**OBAP2A – Oil body-associated protein 2A, Arabidopsis thaliana**

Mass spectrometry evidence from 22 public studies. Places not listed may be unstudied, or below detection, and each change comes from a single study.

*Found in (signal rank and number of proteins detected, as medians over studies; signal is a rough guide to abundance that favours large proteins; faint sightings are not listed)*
• dry seed; rank 26 of 2800 (1 study)
• seed; rank 29 of 1400 (3 studies, 16 to 36)
• seedling; rank 500 of 4800 (10 studies, middle half 200 to 1900)

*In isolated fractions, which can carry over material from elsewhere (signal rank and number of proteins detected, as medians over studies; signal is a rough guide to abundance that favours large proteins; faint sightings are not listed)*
• seed, monosomes; rank 100 of 6300 (1 study)
• hypocotyl, cytosol; rank 74 of 2900 (1 study)
• seed, polysomes; rank 160 of 5300 (1 study)
• germinating seed, heat-stable proteome; rank 94 of 490 (1 study)
• seed, heat-stable proteome; rank 68 of 250 (1 study)
• hypocotyl, membranes; rank 160 of 910 (1 study)
• seedling, heat-stable proteome; rank 140 of 650 (1 study)
• cotyledon, soluble fraction; rank 520 of 1800 (1 study)

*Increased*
• seeds of Arabidopsis thaliana accession Cvi-0 | imbibed (48 h) vs after-ripened seeds, monosomal fraction | 1.9x (n=3)
• seeds of Arabidopsis thaliana accession Cvi-0 vs seeds of Arabidopsis thaliana accession Col-0 | Cvi-0 vs Col-0, imbibed seeds, monosomal fraction | 5.8x (n=3)
• seeds of Arabidopsis thaliana accession Cvi-0 vs seeds of Arabidopsis thaliana accession Col-0 | Cvi-0 vs Col-0, imbibed seeds, polysomal fraction | 2.8x (n=3)
• Arabidopsis thaliana plants | carbon starvation vs control with carbon, in atg5 knockout | 2.4x (n=4)
• Arabidopsis thaliana plants | carbon starvation vs control with carbon, in atg7 knockout | 1.6x (n=4)
• Arabidopsis thaliana plants | carbon starvation vs control with carbon, in atg8 nine-gene mutant | 3.1x (n=4)
• Arabidopsis thaliana plants | nitrogen starvation vs control with nitrogen, in atg8 nine-gene mutant | 2.2x (n=4)

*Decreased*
• dry seeds of Arabidopsis thaliana | YFP-AFP2 overexpression vs dwa1 dwa2 double mutant, both in dwa1 dwa2 background | 1.6x (n=3)
• seeds of Arabidopsis thaliana Col-0 | 26 h vs 6 h after imbibition | 1.5x (n=3)
• seeds of Arabidopsis thaliana Col-0 | 48 h vs 26 h after imbibition | 2x (n=3)
• seeds of Arabidopsis thaliana Col-0 | 72 h vs 48 h after imbibition | 1.5x (n=3)
• seeds of Arabidopsis thaliana accession Col-0 | imbibed (48 h) vs after-ripened seeds, monosomal fraction | 2.7x (n=3)
• whole seedlings of Arabidopsis thaliana Col-0 grown 3 days in the dark | 48 h white light vs 0 h (etiolated) | 2x (n=3)
• whole seedlings of Arabidopsis thaliana Col-0 grown 3 days in the dark | 72 h white light vs 0 h (etiolated) | 2.7x (n=3)
• whole seedlings of Arabidopsis thaliana Col-0 grown 3 days in the dark | 96 h white light vs 0 h (etiolated) | 3.8x (n=3)
• 3-day-old Arabidopsis thaliana seedlings | heterozygous uS10c deletion vs wild type | 2x (n=3)

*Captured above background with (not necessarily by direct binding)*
• streptavidin pull-downs of biotinylated proteins from 4-day-old Arabidopsis thaliana seedlings | PNET1-TurboID pull-down vs wild type | quantified only in PNET1-TurboID (n=2)
• streptavidin pull-downs from 10-day-old Arabidopsis thaliana seedlings | PININ-TurboID vs TurboID-YFP control | quantified only in PININ-TurboID (n=3)
• streptavidin pull-downs from 5-day-old Arabidopsis thaliana whole seedlings | TurboID-YFP-LTI6b pull-down vs no-bait background control, in Col-0 | quantified only in Col-0 LTI6b bait (n=3)
• streptavidin pull-downs from biotin-treated Col-0 seedlings expressing TurboID-YFP-LTI6b vs streptavidin pull-downs from biotin-treated Col-0 seedlings without TurboID construct | TurboID-YFP-LTI6b pull-down vs untagged Col-0 background | quantified only in LTI6b in Col-0 (n=3)
• streptavidin pull-downs from biotin-treated rhm1-1 mutant seedlings expressing TurboID-YFP-LTI6b vs streptavidin pull-downs from biotin-treated rhm1-1 mutant seedlings without TurboID construct | TurboID-YFP-LTI6b pull-down vs untagged rhm1-1 background | quantified only in LTI6b in rhm1-1 (n=3)
• streptavidin pull-downs of biotinylated proteins from five-day-old Arabidopsis thaliana seedlings | TurboID-YFP-REM1.2 vs Col-0 without TurboID, both in control medium | quantified only in REM1.2 control (n=3)
• streptavidin pull-downs of biotinylated proteins from five-day-old Arabidopsis thaliana seedlings | TurboID-YFP-REM1.2 vs Col-0 without TurboID, both in 0.5 M sorbitol for 15 min | quantified only in REM1.2 sorbitol (n=3)